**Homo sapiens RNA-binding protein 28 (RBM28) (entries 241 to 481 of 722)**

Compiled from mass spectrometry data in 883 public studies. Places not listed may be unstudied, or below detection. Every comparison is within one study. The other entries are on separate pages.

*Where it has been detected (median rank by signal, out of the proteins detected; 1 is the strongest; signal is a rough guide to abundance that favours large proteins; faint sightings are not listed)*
- TT cells	no. 2100 of 8100 (1 study)
- MV4-11 cells	no. 1900 of 6300 (6 studies, 1000 to 3000)
- ARPE-19 cells	no. 1900 of 6600 (2 studies, 1000 to 2800)
- pleura	no. 1800 of 5500 (1 study)
- A375R cells	no. 1800 of 5600 (1 study)
- Ewing sarcoma cells	no. 2000 of 7300 (1 study)
- MCF7 cells	no. 1700 of 5000 (27 studies, middle half 1300 to 2100)
- BPH1 cells	no. 940 of 1600 (1 study)
- NB4 cells	no. 1700 of 4900 (2 studies, 980 to 2400)
- U1 cells (Homo sapiens with Human immunodeficiency virus 1)	no. 1900 of 6400 (1 study)
- SUIT-2.028 cells	no. 1000 of 1700 (1 study)
- DLD-1 cells	no. 1600 of 4200 (8 studies, middle half 1400 to 1700)
- HK-2 cells (Homo sapiens with Severe acute respiratory syndrome coronavirus 2)	no. 1600 of 4300 (1 study)
- SiHa cells (Homo sapiens with Human papillomavirus type 16)	no. 1500 of 3900 (1 study)
- OVSAHO cells	no. 1700 of 5000 (1 study)
- pluripotent stem cells	no. 1800 of 5600 (1 study)
- SK-MEL-147 cells	no. 2200 of 8000 (1 study)
- Huh7 cells (Homo sapiens with Poliovirus)	no. 1000 of 1800 (1 study)
- Flp-In 293 cells	no. 2100 of 7700 (1 study)
- hTERT RPE-1 cells	no. 2100 of 7100 (3 studies, 940 to 4500)
- SW620 cells	no. 2000 of 6700 (4 studies, 660 to 2300)
- Calu-3 cells	no. 2100 of 7400 (2 studies, 970 to 3300)
- Ishikawa cells	no. 2000 of 6800 (1 study)
- C1R cells	no. 1200 of 2200 (1 study)
- LS174T cells	no. 1900 of 6000 (1 study)
- mammary xenograft tumor (Homo sapiens with Mus musculus)	no. 2200 of 8100 (1 study)
- liver sinusoidal endothelial cells	no. 2100 of 6800 (1 study)
- HSMM-C3 cells	no. 1600 of 4100 (1 study)
- MM.1S cells	no. 1900 of 5600 (6 studies, 370 to 2900)
- double-positive cells	no. 1900 of 5800 (1 study)
- lymphoma cell lines	no. 2400 of 9100 (1 study)
- CD8+ CAR-T cells	no. 2000 of 6400 (1 study)
- imBMEP-A cells	no. 1500 of 3500 (1 study)
- VL-17A cells	no. 2000 of 6100 (1 study)
- PC-3 and PC-3M cells	no. 1300 of 2600 (1 study)
- EA.hy926 cells	no. 2300 of 7900 (2 studies, 1600 to 3000)
- 22Rv1 cells	no. 1800 of 5100 (8 studies, middle half 1500 to 2400)
- Ramos cells	no. 1700 of 4500 (5 studies, 980 to 2700)
- PNT1A cells	no. 1900 of 5300 (1 study)
- HD-MB03 cells	no. 1700 of 4300 (2 studies, 1100 to 2300)
- HEK293 Flp-In cells	no. 2400 of 8400 (1 study)
- HEK293A cells	no. 1700 of 4400 (1 study)
- KM12SM cells	no. 2100 of 6700 (1 study)
- MUTZ-3 cells	no. 1700 of 4200 (1 study)
- NCI-H1975 cells	no. 1900 of 5500 (2 studies, 1800 to 2000)
- iPSC-derived cardioids	no. 1800 of 4600 (1 study)
- U251 cells	no. 2100 of 6600 (2 studies, 1900 to 2400)
- A-498 cells	no. 1900 of 5300 (2 studies, 1800 to 2000)
- HepAD38 cells	no. 1800 of 4400 (1 study)
- colorectal cancer organoids	no. 2100 of 6300 (2 studies, 730 to 3500)
- SET-2 cells	no. 2000 of 5900 (1 study)
- LUHMES cells	no. 1800 of 4700 (2 studies, 1500 to 2100)
- ERα-CALUX cells	no. 1800 of 4700 (1 study)
- trophectoderm-like cells	no. 2500 of 8600 (1 study)
- iPSC-derived myoblasts	no. 2000 of 5700 (1 study)
- pancreatic neuroendocrine neoplasm	no. 2200 of 7000 (1 study)
- DAOY cells	no. 2100 of 5900 (2 studies, 1800 to 2300)
- BT-549 cells	no. 2200 of 7000 (3 studies, 940 to 3100)
- breast cell lines	no. 1300 of 2300 (1 study)
- H4 cells	no. 1900 of 5100 (1 study)
- pericytes	no. 2200 of 6500 (1 study)
- HSC-6 cells	no. 1500 of 3200 (1 study)
- neurons	no. 2000 of 5800 (1 study)
- IGROV1 cells	no. 1900 of 5200 (1 study)
- SK-N-SH cells	no. 1600 of 3300 (1 study)
- glioma stem cells	no. 2300 of 7000 (3 studies, 2100 to 2700)
- ChiPS4 cells	no. 1700 of 3900 (1 study)
- peripheral blood AML blasts	no. 2000 of 5500 (1 study)
- SaOS-2 cells	no. 2300 of 7000 (1 study)
- SK-HEP-1 cells	no. 1700 of 3600 (1 study)
- colon cancer cells	no. 2200 of 6100 (1 study)
- acute myeloid leukemia cells	no. 1800 of 4300 (1 study)
- SCC-25 cells	no. 1600 of 3300 (1 study)
- LNCaP-abl cells	no. 1200 of 1900 (1 study)
- OE33 cells	no. 2100 of 5500 (1 study)
- THP-1 macrophages	no. 2100 of 5500 (6 studies, 710 to 3200)
- KM12C cells	no. 2300 of 6800 (1 study)
- H1299 cells	no. 2100 of 5900 (2 studies, 1900 to 2400)
- SUP-T1 cells	no. 1600 of 3100 (1 study)
- ventricular zone	no. 1400 of 2600 (1 study)
- HEK293T cells (Homo sapiens with Severe acute respiratory syndrome coronavirus 2)	no. 2000 of 5200 (1 study)
- C3A cells	no. 1700 of 3400 (1 study)
- CD34+ bone marrow cells	no. 1800 of 4100 (1 study)
- SCaBER cells	no. 2100 of 5400 (1 study)
- THP-1 cells (Homo sapiens with Semliki Forest virus)	no. 2000 of 4900 (1 study)
- AMO-1 cells	no. 1800 of 3900 (2 studies, 680 to 2900)
- SK-N-SH cells (Homo sapiens with West Nile virus)	no. 1600 of 3200 (1 study)
- HBEC3-KT cells	no. 1900 of 4600 (1 study)
- A431 cells	no. 2500 of 8000 (2 studies, 1900 to 3200)
- MFM223 and MDA-MB-231 cells	no. 2400 of 6900 (1 study)
- glioblastoma cells	no. 2400 of 7200 (3 studies, 440 to 5900)
- EBC-1 cells	no. 2400 of 7100 (1 study)
- Huh1 cells	no. 2200 of 5900 (2 studies, 2100 to 2300)
- astrocytes (Homo sapiens with Human immunodeficiency virus 1 with Severe acute respiratory syndrome coronavirus 2)	no. 2200 of 5600 (1 study)
- AML cells	no. 2200 of 5800 (4 studies, 770 to 3000)
- patient-derived tumoroids	no. 2400 of 6600 (1 study)
- bladder cancer cell lines	no. 2000 of 4900 (1 study)
- NCI-H660 cells	no. 2800 of 9500 (1 study)
- iPSC-derived midbrain progenitor cells	no. 2400 of 6700 (1 study)
- LM3 cells	no. 2100 of 5300 (1 study)
- SK-N-SH cells (Homo sapiens with Japanese encephalitis virus)	no. 1700 of 3200 (1 study)
- intrahepatic cholangiocarcinoma cell lines	no. 1500 of 2700 (1 study)
- iPSC-derived astrocytes (Homo sapiens with JC polyomavirus)	no. 2600 of 7600 (1 study)
- hepatic stellate cells	no. 2400 of 6400 (1 study)
- P12-ICHIKAWA cells	no. 1700 of 3300 (1 study)
- QBI-293 cells	no. 2500 of 7000 (1 study)
- endothelial cells	no. 2000 of 4300 (1 study)
- induced hepatocytes	no. 2300 of 5900 (1 study)
- glioblastoma stem cells	no. 1500 of 2500 (1 study)
- COR-L24 cells	no. 2700 of 8500 (1 study)
- A2780 cells	no. 2500 of 7300 (3 studies, 2500 to 4100)
- JHOC-5 cells	no. 2500 of 6900 (2 studies, 2100 to 2900)
- pericytes (Homo sapiens with Severe acute respiratory syndrome coronavirus 2)	no. 2400 of 6500 (1 study)
- lung microvascular endothelial cells	no. 2000 of 4600 (1 study)
- pericytes (Homo sapiens with Human immunodeficiency virus 1 with Severe acute respiratory syndrome coronavirus 2)	no. 2400 of 6500 (1 study)
- lung	no. 2800 of 8800 (3 studies, 2200 to 5600)
- iPSC-derived cardiomyocytes	no. 2400 of 6100 (4 studies, 2200 to 3900)
- CCRF-CEM cells	no. 1800 of 3600 (1 study)
- cerebral organoids	no. 2400 of 6500 (6 studies, 1400 to 3700)
- PC-3 cells	no. 2500 of 6600 (8 studies, middle half 1900 to 2800)
- HPB-ALL cells	no. 1700 of 3200 (1 study)
- IMR-32 cells	no. 1700 of 3200 (1 study)
- peripheral blood mononuclear cells	no. 2400 of 6300 (3 studies, 2100 to 4400)
- ES-2 cells	no. 2100 of 4800 (1 study)
- OECM-1 cells	no. 2500 of 6700 (1 study)
- iPSC-derived endothelial cells	no. 2500 of 6700 (1 study)
- BT-474 cells	no. 2300 of 5800 (4 studies, 610 to 3200)
- iPSC-derived neurons	no. 2600 of 6900 (5 studies, 1600 to 4800)
- NCI-H2030 cells	no. 2300 of 5600 (2 studies, 2100 to 2500)
- astrocytes	no. 2300 of 5600 (1 study)
- keratinocytes	no. 2000 of 4200 (4 studies, 1700 to 2100)
- LNCaP cells	no. 2400 of 6100 (6 studies, 1500 to 3300)
- WPMY-1 cells	no. 1700 of 3100 (1 study)
- neural stem cells	no. 2800 of 8400 (2 studies, 2100 to 3600)
- RPE1 cells	no. 2100 of 4600 (3 studies, 1800 to 3200)
- mobilized peripheral blood CD34+ cells	no. 2800 of 8300 (1 study)
- OMM2.5 cells	no. 1800 of 3400 (1 study)
- Capan-2 cells	no. 2200 of 4900 (1 study)
- VCaP cells	no. 2500 of 6300 (2 studies, 1800 to 3200)
- SK-MEL-239 cells	no. 2100 of 4700 (1 study)
- WM-266-4 cells	no. 1600 of 2500 (1 study)
- HPAF-II cells	no. 2200 of 4900 (1 study)
- SW48 cells	no. 1800 of 3400 (1 study)
- colon goblet cells	no. 2600 of 6800 (1 study)
- cholangiocytes	no. 2700 of 7500 (1 study)
- leukemic stem/progenitor cells	no. 2800 of 7800 (1 study)
- MAST109 cells	no. 3000 of 8700 (1 study)
- synovial membrane	no. 2700 of 7000 (1 study)
- CD4+CCR6+ T cells	no. 2300 of 5000 (1 study)
- HFF-1 cells (Homo sapiens with Human betaherpesvirus 5)	no. 2300 of 5100 (1 study)
- CaOV3 cells	no. 2300 of 5000 (1 study)
- MOLT-16 cells	no. 1900 of 3400 (1 study)
- medulloblastoma tumor	no. 3000 of 8300 (1 study)
- LM2 cells	no. 2800 of 7400 (1 study)
- lymphoblastoid cells	no. 2000 of 3600 (2 studies, 1400 to 2600)
- PEER cells	no. 1900 of 3400 (1 study)
- SeAx cells	no. 1900 of 3500 (1 study)
- BJ-5ta cells	no. 2700 of 6400 (1 study)
- epithelial cells	no. 1800 of 2900 (1 study)
- astrocytes (Homo sapiens with Severe acute respiratory syndrome coronavirus 2)	no. 2500 of 5600 (1 study)
- lentoid bodies	no. 3100 of 8700 (1 study)
- bronchial epithelial cells	no. 2000 of 3700 (1 study)
- H1792 cells	no. 1800 of 2900 (1 study)
- testis	no. 2600 of 5700 (1 study)
- brainstem organoids	no. 1800 of 3000 (1 study)
- Patu-T cells	no. 1800 of 2800 (1 study)
- H1975 cells	no. 1900 of 3000 (1 study)
- ACHN cells	no. 2000 of 3400 (1 study)
- telencephalic organoids	no. 2600 of 5900 (1 study)
- N/TERT keratinocytes	no. 2400 of 4700 (1 study)
- AGS cells	no. 2500 of 5300 (3 studies, 2300 to 3000)
- patient-derived glioblastoma cells	no. 2200 of 4100 (1 study)
- IMR-90 cells	no. 3000 of 7500 (1 study)
- vertebra bone marrow	no. 2600 of 5400 (1 study)
- dermal lymphatic endothelial cells	no. 2400 of 4600 (1 study)
- induced neurons	no. 3100 of 7600 (3 studies, 2800 to 3700)
- HUVEC	no. 3100 of 7500 (4 studies, 1100 to 3900)
- iPSC-derived astrocytes	no. 2900 of 6800 (4 studies, 2400 to 4000)
- MKL-1 cells (Homo sapiens with Merkel cell polyomavirus)	no. 2200 of 3900 (1 study)
- Huh7 xenograft tumor (Homo sapiens with Mus musculus)	no. 2400 of 4400 (1 study)
- monocyte-derived macrophages	no. 2800 of 6200 (2 studies, 1900 to 3700)
- MCF7-TR cells	no. 2000 of 3100 (1 study)
- skin tumor	no. 2900 of 6500 (1 study)
- olfactory neuroepithelial cells	no. 1900 of 2900 (1 study)
- T cells	no. 2400 of 4400 (5 studies, 950 to 3200)
- T47D cells	no. 2700 of 5700 (4 studies, 560 to 2900)
- BxPC-3 cells	no. 2100 of 3400 (2 studies)
- iPSC-derived macrophages	no. 3400 of 9100 (1 study)
- H226 cells	no. 2000 of 3100 (1 study)
- A549-ACE2 cells (Homo sapiens with Severe acute respiratory syndrome-related coronavirus)	no. 2700 of 5700 (1 study)
- SNU-387 cells	no. 2900 of 6300 (2 studies, 2700 to 3100)
- pancreatic tumor	no. 3300 of 8200 (2 studies, 2700 to 3900)
- iPSC-derived retinal pigment epithelium	no. 3200 of 7600 (1 study)
- DU145 cells	no. 2900 of 6200 (2 studies, 2700 to 3100)
- iPSC-derived cardiomyocyte differentiation culture	no. 2400 of 4400 (1 study)
- choroid plexus organoids	no. 2900 of 6300 (1 study)
- melanoma	no. 3200 of 7400 (2 studies, 1900 to 4500)
- HCT-15 cells	no. 2700 of 5400 (1 study)
- cardiac organoids	no. 3000 of 6600 (1 study)
- ovarian tumor	no. 3200 of 7300 (3 studies, 2300 to 3500)
- HSB-2 cells	no. 2200 of 3300 (1 study)
- HFF-1 cells	no. 2700 of 5400 (3 studies, 2500 to 2800)
- pancreas	no. 3000 of 6200 (1 study)
- A1847 cells	no. 2500 of 4400 (1 study)
- peripheral blood leukocytes	no. 2400 of 4100 (1 study)
- breast tumor	no. 2500 of 4400 (2 studies, 2300 to 2700)
- naive T cells	no. 2800 of 5400 (1 study)
- NIH:OVCAR-3 cells	no. 2700 of 4900 (1 study)
- WaGa cells (Homo sapiens with Merkel cell polyomavirus)	no. 2400 of 4000 (1 study)
- NT2-D1 cells	no. 2700 of 4800 (1 study)
- coronary artery smooth muscle cells	no. 2400 of 4000 (1 study)
- 143B cells	no. 2600 of 4500 (1 study)
- 2102Ep cells	no. 2200 of 3200 (1 study)
- RPTEC/TERT1 cells	no. 2400 of 4000 (1 study)
- ovarian carcinoma	no. 2600 of 4400 (1 study)
- brain endothelial cells	no. 3600 of 8500 (1 study)
- medulloblastoma	no. 3400 of 7700 (2 studies, 2900 to 3900)
- JSQ-3 cells	no. 2200 of 3300 (1 study)
- liver metastasis	no. 3300 of 7000 (1 study)
- skin fibroblasts	no. 2600 of 4500 (5 studies, 1500 to 3600)
- endothelial colony forming cells	no. 3600 of 8300 (1 study)
- metastatic pancreatic ductal adenocarcinoma tumor	no. 3300 of 7000 (1 study)
- pelvis bone marrow	no. 2900 of 5500 (1 study)
- aortic endothelial cells	no. 3100 of 6100 (2 studies, 2500 to 3700)
- CD4+ CAR-T cells	no. 2800 of 5100 (1 study)
- blastocyst	no. 3000 of 5800 (1 study)
- kidney endothelial cells	no. 3600 of 8500 (1 study)
- cancer-associated fibroblasts	no. 3200 of 6700 (2 studies, 2100 to 4400)
- activated CD4+ T cells	no. 2300 of 3400 (1 study)
- pancreatic stellate cells	no. 2600 of 4200 (1 study)
- Caki-2 cells	no. 2300 of 3300 (1 study)
- RERF-LC-KJ cells	no. 2300 of 3300 (1 study)
- esophagus	no. 3100 of 5900 (2 studies, 2500 to 3700)
- iPSC-derived microglia	no. 3300 of 6700 (2 studies, 2400 to 4200)
- brain microvascular endothelial cells	no. 2900 of 5300 (3 studies, 2100 to 3000)
- limbal epithelial stem cells	no. 2600 of 4100 (1 study)
- placenta barrier model	no. 3400 of 7000 (1 study)
- hepatocytes	no. 2900 of 5200 (2 studies, 2500 to 3300)
- bone marrow mesenchymal stromal cells	no. 3100 of 5800 (1 study)
- granulosa cells	no. 3100 of 5700 (1 study)
- lung endothelial cells	no. 3800 of 8500 (1 study)